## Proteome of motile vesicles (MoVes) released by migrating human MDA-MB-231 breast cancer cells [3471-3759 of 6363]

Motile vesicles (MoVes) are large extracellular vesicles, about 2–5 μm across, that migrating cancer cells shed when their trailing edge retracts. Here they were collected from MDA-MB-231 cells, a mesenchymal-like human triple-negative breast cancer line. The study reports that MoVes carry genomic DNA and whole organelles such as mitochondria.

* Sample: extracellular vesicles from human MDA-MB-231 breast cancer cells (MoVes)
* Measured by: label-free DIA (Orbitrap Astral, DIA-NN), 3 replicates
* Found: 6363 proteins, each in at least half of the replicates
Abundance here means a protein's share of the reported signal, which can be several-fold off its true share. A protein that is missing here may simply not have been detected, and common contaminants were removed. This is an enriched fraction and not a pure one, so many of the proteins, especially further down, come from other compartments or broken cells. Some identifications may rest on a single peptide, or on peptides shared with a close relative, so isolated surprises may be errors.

SNX5 (Sorting nexin-5): 18 ppm, known location: endosome and early endosome; CHPF (Chondroitin sulfate synthase 2): 18 ppm, known location: Golgi and cytoplasm; CYP2S1 (Cytochrome P450 2S1): 18 ppm, known location: endoplasmic reticulum and microsome membrane; PMM2 (Phosphomannomutase 2): 18 ppm, known location: cytoplasm; ATPSCKMT (ATP synthase subunit C lysine N-methyltransferase): 18 ppm, known location: mitochondrion; MSH2 (DNA mismatch repair protein Msh2): 18 ppm, known location: nucleus and chromosome; NAPG (Gamma-soluble NSF attachment protein): 18 ppm, known location: membrane and Golgi; GET4 (Golgi to ER traffic protein 4 homolog): 18 ppm, known location: cytoplasm and cytosol; FAS (Tumor necrosis factor receptor superfamily member 6): 18 ppm, known location: cell membrane and membrane raft; PMAIP1 (Phorbol-12-myristate-13-acetate-induced protein 1): 18 ppm, known location: mitochondrion; RHOB (Rho-related GTP-binding protein RhoB): 18 ppm, known location: late endosome membrane and cell membrane; MBOAT2 (Membrane-bound glycerophospholipid O-acyltransferase 2): 18 ppm, known location: endoplasmic reticulum; LCN2 (Neutrophil gelatinase-associated lipocalin): 18 ppm, known location: secreted and cytoplasmic granule lumen; SERAC1 (Protein SERAC1): 18 ppm, known location: mitochondrion and endoplasmic reticulum; TRAPPC6B (Trafficking protein particle complex subunit 6B): 18 ppm, known location: Golgi and endoplasmic reticulum; PON2 (Serum paraoxonase/arylesterase 2): 18 ppm, known location: membrane; PIGG (GPI ethanolamine phosphate transferase 2, catalytic subunit): 18 ppm, known location: endoplasmic reticulum; ABCB1 (ATP-dependent translocase ABCB1): 18 ppm, known location: cell membrane and apical cell membrane; EPS15L1 (Epidermal growth factor receptor substrate 15-like 1): 18 ppm, known location: cell membrane and nucleus; B9D1 (B9 domain-containing protein 1): 18 ppm, known location: cytoplasm and cytoskeleton; DENND10P1 (Putative DENN domain-containing protein 10 B): 18 ppm, known location: late endosome; NOP58 (Nucleolar protein 58): 18 ppm, known location: nucleus and nucleolus; MAGI1 (Membrane-associated guanylate kinase, WW and PDZ domain-containing protein 1): 18 ppm, known location: cell junction and tight junction; ASAP1 (Arf-GAP with SH3 domain, ANK repeat and PH domain-containing protein 1): 18 ppm, known location: cytoplasm and membrane; SERPINB8 (Serpin B8): 18 ppm, known location: cytoplasm; CLN3 (Battenin): 18 ppm, known location: lysosome and late endosome; RSL1D1 (Ribosomal L1 domain-containing protein 1): 18 ppm, known location: nucleus and nucleolus.
DMAC1 (Distal membrane-arm assembly complex protein 1): 18 ppm, known location: mitochondrion; DNAJA2 (DnaJ homolog subfamily A member 2): 18 ppm, known location: membrane; PPIL1 (Peptidyl-prolyl cis-trans isomerase-like 1): 18 ppm, known location: nucleus; IFIT2 (Interferon-induced protein with tetratricopeptide repeats 2): 18 ppm, known location: cytoplasm and endoplasmic reticulum; SMAP1 (Stromal membrane-associated protein 1): 18 ppm, known location: cell membrane; WIPI2 (WD repeat domain phosphoinositide-interacting protein 2): 18 ppm, known location: preautophagosomal structure membrane; D2HGDH (D-2-hydroxyglutarate dehydrogenase, mitochondrial): 18 ppm, known location: mitochondrion; UTP15 (U3 small nucleolar RNA-associated protein 15 homolog): 18 ppm, known location: nucleus and nucleolus; CENPE (Centromere-associated protein E): 18 ppm, known location: chromosome and centromere; HLA-DMA (HLA class II histocompatibility antigen, DM alpha chain): 17 ppm, known location: late endosome membrane and lysosome; ERH (Enhancer of rudimentary homolog): 17 ppm, known location: nucleus; SLC25A14 (Brain mitochondrial carrier protein 1): 17 ppm, known location: mitochondrion; FAF1 (FAS-associated factor 1): 17 ppm, known location: nucleus; PPM1F (Protein phosphatase 1F): 17 ppm; PWP2 (Periodic tryptophan protein 2 homolog): 17 ppm, known location: nucleus and nucleolus; SLC39A6 (Zinc transporter ZIP6): 17 ppm, known location: cell membrane and cell projection; HBEGF (Proheparin-binding EGF-like growth factor): 17 ppm, known location: secreted and extracellular space; IFNAR1 (Interferon alpha/beta receptor 1): 17 ppm, known location: cell membrane and late endosome; COG3 (Conserved oligomeric Golgi complex subunit 3): 17 ppm, known location: Golgi; GPR68 (G-protein coupled receptor 68): 17 ppm, known location: cell membrane; PLXND1 (Plexin-D1): 17 ppm, known location: cell membrane and cell projection; AK6 (Adenylate kinase isoenzyme 6): 17 ppm, known location: cytoplasm and nucleus; SPRED1 (Sprouty-related, EVH1 domain-containing protein 1): 17 ppm, known location: cell membrane and membrane; COL7A1 (Collagen alpha-1(VII) chain): 17 ppm, known location: secreted and extracellular space; UBE2T (Ubiquitin-conjugating enzyme E2 T): 17 ppm, known location: nucleus; ST3GAL6 (Type 2 lactosamine alpha-2,3-sialyltransferase): 17 ppm, known location: Golgi; POLR2B (DNA-directed RNA polymerase II subunit RPB2): 17 ppm, known location: nucleus.
THEM4 (Acyl-coenzyme A thioesterase THEM4): 17 ppm, known location: cell membrane and cell projection; RRAGA (Ras-related GTP-binding protein A): 17 ppm, known location: cytoplasm and nucleus; TBC1D24 (TBC1 domain family member 24): 17 ppm, known location: cell membrane and cytoplasm; EFCAB14 (EF-hand calcium-binding domain-containing protein 14): 17 ppm; TBCE (Tubulin-specific chaperone E): 17 ppm, known location: cytoplasm and cytoskeleton; VPS28 (Vacuolar protein sorting-associated protein 28 homolog): 17 ppm, known location: cell membrane and late endosome membrane; CSF1 (Macrophage colony-stimulating factor 1): 17 ppm, known location: cell membrane and secreted; MAPRE2 (Microtubule-associated protein RP/EB family member 2): 17 ppm, known location: cytoplasm and cytoskeleton; LSM7 (U6 snRNA-associated Sm-like protein LSm7): 17 ppm, known location: nucleus; PRAG1 (Inactive tyrosine-protein kinase PRAG1): 17 ppm, known location: cytoplasm and cell junction; PRPF6 (Pre-mRNA-processing factor 6): 17 ppm, known location: nucleus and nucleoplasm; SEH1L (Nucleoporin SEH1): 17 ppm, known location: chromosome and centromere; SEC16A (Protein transport protein Sec16A): 17 ppm, known location: endoplasmic reticulum and Golgi; EML2 (Echinoderm microtubule-associated protein-like 2): 17 ppm, known location: cytoplasm and cytoskeleton; FUBP3 (Far upstream element-binding protein 3): 17 ppm, known location: nucleus; DNAAF5 (Dynein axonemal assembly factor 5): 17 ppm, known location: cytoplasm and dynein axonemal particle; SOD3 (Extracellular superoxide dismutase [Cu-Zn]): 17 ppm, known location: secreted and extracellular space; GPHN (Gephyrin): 17 ppm, known location: postsynaptic cell membrane and cell membrane; SEPTIN10 (Septin-10): 17 ppm, known location: cytoplasm and cytoskeleton; AP1G2 (AP-1 complex subunit gamma-like 2): 17 ppm, known location: Golgi and cytoplasmic vesicle membrane; CCS (Copper chaperone for superoxide dismutase): 17 ppm, known location: cytoplasm; YRDC (Threonylcarbamoyl-AMP synthase): 17 ppm, known location: cytoplasm and mitochondrion; MERTK (Tyrosine-protein kinase Mer): 17 ppm, known location: cell membrane; SPAG1 (Sperm-associated antigen 1): 17 ppm, known location: cytoplasm and dynein axonemal particle; ARL5B (ADP-ribosylation factor-like protein 5B): 17 ppm; BCCIP (BRCA2 and CDKN1A-interacting protein): 17 ppm, known location: nucleus and cytoplasm; PDXP (Chronophin): 17 ppm, known location: cytoplasm and cytosol.
PSPC1 (Paraspeckle component 1): 17 ppm, known location: nucleus and nucleolus; PAPSS1 (Bifunctional 3'-phosphoadenosine 5'-phosphosulfate synthase 1): 17 ppm; TMEM68 (DGAT1/2-independent enzyme synthesizing storage lipids): 17 ppm, known location: endoplasmic reticulum; PMVK (Phosphomevalonate kinase): 17 ppm, known location: cytoplasm and cytosol; RB1 (Retinoblastoma-associated protein): 17 ppm, known location: nucleus and cytoplasm; MTREX (Exosome RNA helicase MTR4): 17 ppm, known location: nucleus and nucleoplasm; CNOT9 (CCR4-NOT transcription complex subunit 9): 17 ppm, known location: nucleus and cytoplasm; TOMM70 (Mitochondrial import receptor subunit TOM70): 17 ppm, known location: mitochondrion; SMPDL3B (Acid sphingomyelinase-like phosphodiesterase 3b): 17 ppm, known location: secreted and cell membrane; MDP1 (Magnesium-dependent phosphatase 1): 17 ppm; SERPINE2 (Glia-derived nexin): 17 ppm, known location: secreted and extracellular space; SFXN5 (Sideroflexin-5): 17 ppm, known location: mitochondrion; NOP56 (Nucleolar protein 56): 17 ppm, known location: nucleus and nucleolus; GHDC (GH3 domain-containing protein): 17 ppm, known location: endoplasmic reticulum and nucleus; UBLCP1 (Ubiquitin-like domain-containing CTD phosphatase 1): 17 ppm, known location: nucleus; SLC35C2 (Solute carrier family 35 member C2): 17 ppm, known location: Golgi and endoplasmic reticulum; TRIM47 (E3 ubiquitin-protein ligase TRIM47): 17 ppm, known location: cytoplasm and nucleus; ABCC5 (ATP-binding cassette sub-family C member 5): 17 ppm, known location: basolateral cell membrane and Golgi; CDH11 (Cadherin-11): 17 ppm, known location: cell membrane; C2CD2L (Phospholipid transfer protein C2CD2L): 17 ppm, known location: endoplasmic reticulum and cell membrane; PAM (Peptidyl-glycine alpha-amidating monooxygenase): 17 ppm, known location: cytoplasmic vesicle and secretory vesicle membrane; RAB24 (Ras-related protein Rab-24): 17 ppm, known location: cytoplasm and cytosol; UBXN1 (UBX domain-containing protein 1): 17 ppm, known location: cytoplasm; EPHA4 (Ephrin type-A receptor 4): 17 ppm, known location: cell membrane and cell projection; SELENOO (Protein adenylyltransferase SelO, mitochondrial): 17 ppm, known location: mitochondrion; B4GALT3 (Beta-1,4-galactosyltransferase 3): 17 ppm, known location: Golgi; UBL3 (Ubiquitin-like protein 3): 17 ppm, known location: cell membrane.
RAB43 (Ras-related protein Rab-43): 17 ppm, known location: cytoplasmic vesicle and phagosome; SPG21 (Maspardin): 17 ppm, known location: cytoplasm and cytosol; CHKA (Choline kinase alpha): 17 ppm, known location: cytoplasm and cytosol; MICAL2 ([F-actin]-monooxygenase MICAL2): 17 ppm, known location: nucleus and cytoplasm; GID8 (Glucose-induced degradation protein 8 homolog): 17 ppm, known location: cytoplasm and nucleus; TRAPPC4 (Trafficking protein particle complex subunit 4): 17 ppm, known location: postsynaptic cell membrane and Golgi; PLD2 (Phospholipase D2): 17 ppm, known location: cell membrane; AACS (Acetoacetyl-CoA synthetase): 17 ppm, known location: cytoplasm and cytosol; SRSF1 (Serine/arginine-rich splicing factor 1): 17 ppm, known location: cytoplasm and nucleus; BRI3 (Membrane protein BRI3): 17 ppm, known location: lysosome and cytoplasm; CAMK2G (Calcium/calmodulin-dependent protein kinase type II subunit gamma): 17 ppm, known location: sarcoplasmic reticulum membrane; CHCHD6 (MICOS complex subunit MIC25): 16 ppm, known location: mitochondrion; PHF1 (PHD finger protein 1): 16 ppm, known location: nucleus and cytoplasm; TGFB1 (Transforming growth factor beta-1 proprotein): 16 ppm, known location: secreted and extracellular space; RNF130 (E3 ubiquitin-protein ligase RNF130): 16 ppm, known location: membrane and cytoplasm; STK39 (STE20/SPS1-related proline-alanine-rich protein kinase): 16 ppm, known location: cytoplasm and nucleus; NAXD (ATP-dependent (S)-NAD(P)H-hydrate dehydratase): 16 ppm, known location: mitochondrion; RAB27B (Ras-related protein Rab-27B): 16 ppm, known location: membrane and late endosome; PXN (Paxillin): 16 ppm, known location: cytoplasm and cytoskeleton; MYLK (Myosin light chain kinase, smooth muscle): 16 ppm, known location: cytoplasm and cell projection; RPTOR (Regulatory-associated protein of mTOR): 16 ppm, known location: lysosome and cytoplasm; IFT172 (Intraflagellar transport protein 172 homolog): 16 ppm, known location: cell projection and cilium; ABCC3 (ATP-binding cassette sub-family C member 3): 16 ppm, known location: basolateral cell membrane and basal cell membrane; OGFOD3 (2-oxoglutarate and iron-dependent oxygenase domain-containing protein 3): 16 ppm, known location: membrane; CHUK (Inhibitor of nuclear factor kappa-B kinase subunit alpha): 16 ppm, known location: cytoplasm and nucleus; RSPRY1 (RING finger and SPRY domain-containing protein 1): 16 ppm, known location: secreted; SLC9A7 (Sodium/hydrogen exchanger 7): 16 ppm, known location: Golgi and recycling endosome membrane.
CHPT1 (Cholinephosphotransferase 1): 16 ppm, known location: Golgi; RAB6D (Ras-related protein Rab-6D): 16 ppm; B3GLCT (Beta-1,3-glucosyltransferase): 16 ppm, known location: endoplasmic reticulum; ARFGEF2 (Brefeldin A-inhibited guanine nucleotide-exchange protein 2): 16 ppm, known location: cytoplasm and membrane; TSEN2 (tRNA-splicing endonuclease subunit Sen2): 16 ppm, known location: nucleus and nucleolus; RALGAPA1 (Ral GTPase-activating protein subunit alpha-1): 16 ppm, known location: cytoplasm and nucleus; UBE2Q1 (Ubiquitin-conjugating enzyme E2 Q1): 16 ppm, known location: nucleus and cell projection; SPC24 (Kinetochore protein Spc24): 16 ppm, known location: nucleus and chromosome; RPA1 (Replication protein A 70 kDa DNA-binding subunit): 16 ppm, known location: nucleus and pml body; ADI1 (Acireductone dioxygenase): 16 ppm, known location: cytoplasm and nucleus; HACL1 (2-hydroxyacyl-CoA lyase 1): 16 ppm, known location: peroxisome; PSMD10 (26S proteasome non-ATPase regulatory subunit 10): 16 ppm, known location: cytoplasm and nucleus; KANK2 (KN motif and ankyrin repeat domain-containing protein 2): 16 ppm, known location: cytoplasm and mitochondrion; UBA3 (NEDD8-activating enzyme E1 catalytic subunit): 16 ppm; MOB3A (MOB kinase activator 3A): 16 ppm; ADAMTS15 (A disintegrin and metalloproteinase with thrombospondin motifs 15): 16 ppm, known location: secreted and extracellular space; GFPT2 (Glutamine--fructose-6-phosphate aminotransferase [isomerizing] 2): 16 ppm; TCTN3 (Tectonic-3): 16 ppm, known location: membrane; PDE10A (cAMP and cAMP-inhibited cGMP 3',5'-cyclic phosphodiesterase 10A): 16 ppm, known location: cytoplasm and cytosol; LPXN (Leupaxin): 16 ppm, known location: cytoplasm and cell junction; LSM12 (Protein LSM12): 16 ppm, known location: cytoplasm; HERC2 (E3 ubiquitin-protein ligase HERC2): 16 ppm, known location: cytoplasm and cytoskeleton; KIF20A (Kinesin-like protein KIF20A): 16 ppm, known location: Golgi and cytoplasm; NCKIPSD (NCK-interacting protein with SH3 domain): 16 ppm, known location: nucleus; MYOM1 (Myomesin-1): 16 ppm, known location: cytoplasm and myofibril; LPAR1 (Lysophosphatidic acid receptor 1): 16 ppm, known location: cell surface and cell membrane; RIN1 (Ras and Rab interactor 1): 16 ppm, known location: cytoplasm and membrane.
CCZ1B (Vacuolar fusion protein CCZ1 homolog B): 16 ppm, known location: lysosome; UBE2O ((E3-independent) E2 ubiquitin-conjugating enzyme): 16 ppm, known location: cytoplasm and nucleus; SLC35F6 (Solute carrier family 35 member F6): 16 ppm, known location: mitochondrion and lysosome; THBD (Thrombomodulin): 16 ppm, known location: membrane; POLR3C (DNA-directed RNA polymerase III subunit RPC3): 16 ppm, known location: nucleus; DNAH6 (Dynein axonemal heavy chain 6): 16 ppm, known location: cytoplasm and cytoskeleton; TRAF2 (TNF receptor-associated factor 2): 16 ppm, known location: cytoplasm; EPB41 (Protein 4.1): 16 ppm, known location: cytoplasm and cytoskeleton; GJB3 (Gap junction beta-3 protein): 16 ppm, known location: cell membrane and cell junction; FNBP1 (Formin-binding protein 1): 16 ppm, known location: cytoplasm and cytoskeleton; NUP85 (Nuclear pore complex protein Nup85): 16 ppm, known location: nucleus and nuclear pore complex; PUM1 (Pumilio homolog 1): 16 ppm, known location: cytoplasm and p-body; SNX21 (Sorting nexin-21): 16 ppm, known location: cytoplasmic vesicle membrane and early endosome membrane; APOBEC3B (DNA dC->dU-editing enzyme APOBEC-3B): 16 ppm, known location: nucleus; WASF2 (Actin-binding protein WASF2): 16 ppm, known location: cytoplasm and cytoskeleton; SLC29A2 (Equilibrative nucleoside transporter 2): 16 ppm, known location: apical cell membrane and basolateral cell membrane; NUDT4 (Diphosphoinositol polyphosphate phosphohydrolase 2): 16 ppm, known location: cytoplasm; API5 (Apoptosis inhibitor 5): 16 ppm, known location: nucleus and cytoplasm; PM20D2 (Xaa-Arg dipeptidase): 16 ppm; PGAP2 (Acyltransferase PGAP2): 16 ppm, known location: Golgi; RRP12 (RRP12-like protein): 16 ppm, known location: nucleus and nucleolus; PCDHGB1 (Protocadherin gamma-B1): 16 ppm, known location: cell membrane; TPCN1 (Two pore channel protein 1): 16 ppm, known location: lysosome and endosome membrane; SMC3 (Structural maintenance of chromosomes protein 3): 16 ppm, known location: nucleus and chromosome; IMPDH1 (Inosine-5'-monophosphate dehydrogenase 1): 16 ppm, known location: cytoplasm and nucleus; ERC1 (ELKS/Rab6-interacting/CAST family member 1): 16 ppm, known location: cytoplasm and cytoskeleton; TBL2 (Transducin beta-like protein 2): 16 ppm.
SLC4A1AP (Kanadaptin): 16 ppm, known location: nucleus and cytoplasm; UBA2 (SUMO-activating enzyme subunit 2): 16 ppm, known location: cytoplasm and nucleus; OSBP (Oxysterol-binding protein 1): 16 ppm, known location: cytoplasm and cytosol; SNF8 (Vacuolar-sorting protein SNF8): 16 ppm, known location: cytoplasm and endosome membrane; CTH (Cystathionine gamma-lyase): 16 ppm, known location: cytoplasm; ACTL6A (Actin-like protein 6A): 16 ppm, known location: nucleus; UBE2S (Ubiquitin-conjugating enzyme E2 S): 16 ppm; NUP160 (Nuclear pore complex protein Nup160): 16 ppm, known location: nucleus and nuclear pore complex; DIS3L2 (DIS3-like exonuclease 2): 16 ppm, known location: cytoplasm and p-body; NMI (N-myc-interactor): 16 ppm, known location: cytoplasm and nucleus; TBCC (Tubulin-specific chaperone C): 16 ppm, known location: cytoplasm; KYAT1 (Kynurenine--oxoglutarate transaminase 1): 16 ppm, known location: cytoplasm and cytosol; MBP (Myelin basic protein): 16 ppm, known location: myelin membrane and nucleus; SLC35B3 (Adenosine 3'-phospho 5'-phosphosulfate transporter 2): 16 ppm, known location: Golgi; TBXAS1 (Thromboxane-A synthase): 16 ppm, known location: endoplasmic reticulum; TRUB1 (Pseudouridylate synthase TRUB1): 16 ppm, known location: nucleus and cytoplasm; VASN (Vasorin): 16 ppm, known location: membrane and secreted; PCYT2 (Ethanolamine-phosphate cytidylyltransferase): 16 ppm; THADA (tRNA (32-2'-O)-methyltransferase regulator THADA): 16 ppm; WDR6 (tRNA (34-2'-O)-methyltransferase regulator WDR6): 16 ppm, known location: cytoplasm; GCNT1 (Beta-1,3-galactosyl-O-glycosyl-glycoprotein beta-1,6-N-acetylglucosaminyltransferase): 16 ppm, known location: Golgi; DDX19A (ATP-dependent RNA helicase DDX19A): 16 ppm, known location: cytoplasm and nucleus; MT-ATP8 (ATP synthase F(0) complex subunit 8): 16 ppm, known location: mitochondrion; CHMP4A (Charged multivesicular body protein 4a): 16 ppm, known location: cytoplasmic vesicle membrane and late endosome membrane; PPP2R5C (Serine/threonine-protein phosphatase 2A 56 kDa regulatory subunit gamma isoform): 15 ppm, known location: nucleus and chromosome; CIAO1 (Probable cytosolic iron-sulfur protein assembly protein CIAO1): 15 ppm, known location: cytoplasm; GALNT12 (Polypeptide N-acetylgalactosaminyltransferase 12): 15 ppm, known location: Golgi.
DLGAP4 (Disks large-associated protein 4): 15 ppm, known location: membrane; FUS (RNA-binding protein FUS): 15 ppm, known location: nucleus; RECQL (ATP-dependent DNA helicase Q1): 15 ppm, known location: nucleus; TMEM143 (Transmembrane protein 143): 15 ppm, known location: membrane; NDC80 (Kinetochore protein NDC80 homolog): 15 ppm, known location: nucleus and chromosome; NUP107 (Nuclear pore complex protein Nup107): 15 ppm, known location: nucleus and nuclear pore complex; AFG2B (ATPase family gene 2 protein homolog B): 15 ppm, known location: cytoplasm and cytoskeleton; YIPF4 (Protein YIPF4): 15 ppm, known location: Golgi; TTC39C (Tetratricopeptide repeat protein 39C): 15 ppm; SCFD1 (Sec1 family domain-containing protein 1): 15 ppm, known location: cytoplasm and endoplasmic reticulum; WASL (Actin nucleation-promoting factor WASL): 15 ppm, known location: cytoplasm and cytoskeleton; DNMT1 (DNA (cytosine-5)-methyltransferase 1): 15 ppm, known location: nucleus; HGH1 (Protein HGH1 homolog): 15 ppm; MRC2 (C-type mannose receptor 2): 15 ppm, known location: membrane; NUDT8 (Mitochondrial coenzyme A diphosphatase NUDT8): 15 ppm, known location: mitochondrion; PRMT3 (Protein arginine N-methyltransferase 3): 15 ppm, known location: cytoplasm and cytosol; CPNE2 (Copine-2): 15 ppm, known location: cytoplasm and nucleus; POSTN (Periostin): 15 ppm, known location: Golgi and secreted; CWC22 (Pre-mRNA-splicing factor CWC22 homolog): 15 ppm, known location: nucleus; MYO18A (Unconventional myosin-XVIIIa): 15 ppm, known location: Golgi and cytoplasm; MFSD4B (Sodium-dependent glucose transporter 1): 15 ppm, known location: apical cell membrane; COL4A1 (Collagen alpha-1(IV) chain): 15 ppm, known location: secreted and extracellular space; PCID2 (PCI domain-containing protein 2): 15 ppm, known location: cytoplasm and nucleus; RAD50 (DNA repair protein RAD50): 15 ppm, known location: nucleus and chromosome; CAPN7 (Calpain-7): 15 ppm, known location: nucleus; IRF3 (Interferon regulatory factor 3): 15 ppm, known location: cytoplasm and nucleus; WBP11 (WW domain-binding protein 11): 15 ppm, known location: nucleus and cytoplasm.
TGFBR3 (Transforming growth factor beta receptor type 3): 15 ppm, known location: cell membrane and secreted; TMT1A (Thiol S-methyltransferase TMT1A): 15 ppm, known location: lipid droplet and endoplasmic reticulum; LAMTOR2 (Ragulator complex protein LAMTOR2): 15 ppm, known location: late endosome membrane and lysosome; WASHC5 (WASH complex subunit 5): 15 ppm, known location: cytoplasm and cytosol; SHKBP1 (SH3KBP1-binding protein 1): 15 ppm, known location: lysosome; IFNGR2 (Interferon gamma receptor 2): 15 ppm, known location: cell membrane and cytoplasmic vesicle membrane; ZYX (Zyxin): 15 ppm, known location: cytoplasm and cytoskeleton; TRAPPC1 (Trafficking protein particle complex subunit 1): 15 ppm, known location: Golgi and endoplasmic reticulum; RUFY2 (RUN and FYVE domain-containing protein 2): 15 ppm, known location: nucleus; NR3C1 (Glucocorticoid receptor): 15 ppm, known location: cytoplasm and nucleus; IFI16 (Gamma-interferon-inducible protein 16): 15 ppm, known location: nucleus and cytoplasm; PTPRS (Receptor-type tyrosine-protein phosphatase S): 15 ppm, known location: cell membrane and cell projection; PPP3CB (Serine/threonine-protein phosphatase 2B catalytic subunit beta isoform): 15 ppm, known location: cytoplasm; SH3BGRL (Adapter SH3BGRL): 15 ppm, known location: cytoplasm and cytosol; DCTPP1 (dCTP pyrophosphatase 1): 15 ppm, known location: mitochondrion and nucleus; SLC25A39 (Mitochondrial glutathione transporter SLC25A39): 15 ppm, known location: mitochondrion; SLC25A28 (Mitoferrin-2): 15 ppm, known location: mitochondrion; ARRDC3 (Arrestin domain-containing protein 3): 15 ppm, known location: cytoplasm and cell membrane; ENTPD6 (Ectonucleoside triphosphate diphosphohydrolase 6): 15 ppm, known location: Golgi and secreted; PTGR1 (Prostaglandin reductase 1): 15 ppm, known location: cytoplasm; TTC27 (Tetratricopeptide repeat protein 27): 15 ppm; CDK17 (Cyclin-dependent kinase 17): 15 ppm; INF2 (Inverted formin-2): 15 ppm, known location: cytoplasm and perinuclear region; ALG14 (UDP-N-acetylglucosamine transferase subunit ALG14): 15 ppm, known location: endoplasmic reticulum; FBP1 (Fructose-1,6-bisphosphatase 1): 15 ppm; LIFR (Leukemia inhibitory factor receptor): 15 ppm, known location: cell membrane and secreted; LRCH3 (DISP complex protein LRCH3): 15 ppm, known location: cytoplasm.
SEPTIN8 (Septin-8): 15 ppm, known location: cytoplasm and cytoskeleton; HNRNPL (Heterogeneous nuclear ribonucleoprotein L): 15 ppm, known location: nucleus and nucleoplasm; ANAPC10 (Anaphase-promoting complex subunit 10): 15 ppm; VAV2 (Guanine nucleotide exchange factor VAV2): 15 ppm; TTI1 (TELO2-interacting protein 1 homolog): 15 ppm, known location: cytoplasm; TRAF1 (TNF receptor-associated factor 1): 15 ppm; KIFC1 (Kinesin-like protein KIFC1): 15 ppm, known location: nucleus and cytoplasm; UEVLD (Ubiquitin-conjugating enzyme E2 variant 3): 15 ppm; ECT2 (Protein ECT2): 15 ppm, known location: nucleus and cytoplasm; F2R (Proteinase-activated receptor 1): 15 ppm, known location: cell membrane; C17orf75 (Protein Njmu-R1): 15 ppm, known location: Golgi and cytoplasmic vesicle; MLYCD (Malonyl-CoA decarboxylase, mitochondrial): 15 ppm, known location: cytoplasm and mitochondrion; OBSL1 (Obscurin-like protein 1): 15 ppm, known location: cytoplasm and cytoskeleton; APBB2 (Amyloid beta precursor protein binding family B member 2): 15 ppm, known location: endoplasmic reticulum and Golgi; THOC2 (THO complex subunit 2): 15 ppm, known location: nucleus and cytoplasm; ADCY9 (Adenylate cyclase type 9): 15 ppm, known location: cell membrane; ATP10D (Phospholipid-transporting ATPase VD): 15 ppm, known location: cell membrane and endoplasmic reticulum; WDFY1 (WD repeat and FYVE domain-containing protein 1): 15 ppm, known location: early endosome; EHBP1 (EH domain-binding protein 1): 15 ppm, known location: cytoplasm and membrane.